**Polar metabolite changes in human U2OS cells 30 minutes after synthetic PERK activation**

In these U2OS osteosarcoma cells, an engineered PERK kinase is switched on by the dimerizer AP20187. Once active it phosphorylates eIF2α, which slows general protein synthesis and starts the integrated stress response. Cells with normal ATF4 were compared after 30 minutes of AP20187 or after vehicle alone.

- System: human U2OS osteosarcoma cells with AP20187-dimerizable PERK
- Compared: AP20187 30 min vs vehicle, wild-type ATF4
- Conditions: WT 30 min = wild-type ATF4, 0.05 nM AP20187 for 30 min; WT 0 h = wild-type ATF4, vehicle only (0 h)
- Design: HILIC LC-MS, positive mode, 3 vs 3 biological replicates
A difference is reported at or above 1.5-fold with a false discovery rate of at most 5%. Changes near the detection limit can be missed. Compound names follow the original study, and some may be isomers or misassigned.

Of 139 compounds compared, 1 was higher and 1 lower in “WT 30 min” than in “WT 0 h”.

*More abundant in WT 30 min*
Inosine: 1.7-fold, 3/3 agree.

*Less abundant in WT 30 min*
Glyceraldehyde 3-phosphate: 1.6-fold, 3/3 agree.

Inosine rises and glyceraldehyde 3-phosphate falls this early. The inosine rise persists at the later time points and also appears in ATF4-knockout cells.